Title: DG 18:0_22:5

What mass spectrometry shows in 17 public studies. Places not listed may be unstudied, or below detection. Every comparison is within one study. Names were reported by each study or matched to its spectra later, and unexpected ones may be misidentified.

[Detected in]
  left ventricle (Homo sapiens): 2 studies
  liver (Mus musculus): 2 studies
  lung (Mus musculus): 2 studies
  17CM98 cells (Canis lupus familiaris): 1 study
  Abram cells (Canis lupus familiaris): 1 study
  Angus cells (Canis lupus familiaris): 1 study
  Bliley cells (Canis lupus familiaris): 1 study
  CML10C2 cells (Canis lupus familiaris): 1 study
  CML6M cells (Canis lupus familiaris): 1 study
  CMT12 cells (Canis lupus familiaris): 1 study
  CMT27 cells (Canis lupus familiaris): 1 study
  CTAC cells (Canis lupus familiaris): 1 study
  Cindy-HSA cells (Canis lupus familiaris): 1 study
  D17 cells (Canis lupus familiaris): 1 study
  DH82 cells (Canis lupus familiaris): 1 study
  Den-HSA cells (Canis lupus familiaris): 1 study
  Gracie cells (Canis lupus familiaris): 1 study
  HMPOS cells (Canis lupus familiaris): 1 study
  Jones cells (Canis lupus familiaris): 1 study
  McKinley cells (Canis lupus familiaris): 1 study
  Moresco cells (Canis lupus familiaris): 1 study
  Nike cells (Canis lupus familiaris): 1 study
  OS24 cells (Canis lupus familiaris): 1 study
  OSA8 cells (Canis lupus familiaris): 1 study
  PARKS cells (Canis lupus familiaris): 1 study
  SB cells (Canis lupus familiaris): 1 study
  STSA-1 cells (Canis lupus familiaris): 1 study
  Tyler1 cells (Canis lupus familiaris): 1 study
  Tyler2 cells (Canis lupus familiaris): 1 study
  Yamane cells (Canis lupus familiaris): 1 study
  whole body (Haemonchus contortus): 1 study
  A375 cells (Homo sapiens): 1 study
  aortic valve (Homo sapiens): 1 study
  U2OS cells (Homo sapiens): 1 study
  adrenal gland (Mus musculus): 1 study
  brown adipose tissue (Mus musculus): 1 study
  ear skin (Mus musculus): 1 study
  eye (Mus musculus): 1 study
  kidney (Mus musculus): 1 study
  skeletal muscle (Mus musculus): 1 study
  small intestine (Mus musculus): 1 study
  testis (Mus musculus): 1 study
  retina (Mus musculus): 1 study
  lung airways (Mus musculus): 1 study
  lung (Mus musculus with Mycobacterium tuberculosis): 1 study
  blood plasma (Mus musculus): 1 study
  CD8+ T cells (Mus musculus): 1 study
  mPDAC1 cells (Mus musculus): 1 study
  pancreatic cancer cells (Mus musculus): 1 study

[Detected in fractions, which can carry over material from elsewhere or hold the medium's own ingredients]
  heart, mitochondria (Mus musculus): 1 study
  skeletal muscle, mitochondria (Mus musculus): 1 study

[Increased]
  calcific vs mildly diseased section [tricuspid aortic valve tissue from female patients with fibro-calcific aortic valve disease]: 1.8-fold (n=6)
  calcific vs mildly diseased section [tricuspid aortic valve tissue from male patients with fibro-calcific aortic valve disease]: 1.6-fold (n=8)
  Fads2 knockout vs wild type [ear skin of 8-10 week old male C57BL/6J mice]: 1.9-fold (n=3)
  Fads2 knockout vs wild type [eye of 8-10 week old male C57BL/6J mice]: 2.1-fold (n=3)
  Fads2 knockout vs wild type [liver of 8-10 week old male C57BL/6J mice]: 2.5-fold (n=3)
  tung oil-BSA vs fatty acid-free BSA, cells in TIFM [mouse mPDAC1 pancreatic cancer cells cultured in TIFM (tumor interstitial fluid medium)]: 2.6-fold (n=3)

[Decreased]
  phosphoethanolamine (1 day) vs control medium [activated OT-I CD8+ T cells from mice expanded in culture]: 3.2-fold (n=5)
  phosphoethanolamine (3 days) vs control medium [activated OT-I CD8+ T cells from mice expanded in culture]: 2.8-fold (n=5)
  phosphoethanolamine (5 days) vs control medium [activated OT-I CD8+ T cells from mice expanded in culture]: 2.5-fold (n=5)
  4 weeks after Mycobacterium tuberculosis infection vs uninfected [lung of adult female BALB/c mice]: 1.5-fold (n=6)
  Fads2 knockout vs wild type [testis of 8-10 week old male C57BL/6J mice]: 5.5-fold (n=3)
  dimerizer (24 h) vs untreated [human U2OS osteosarcoma cells expressing Dmr-PERK]: 1.7-fold (n=3)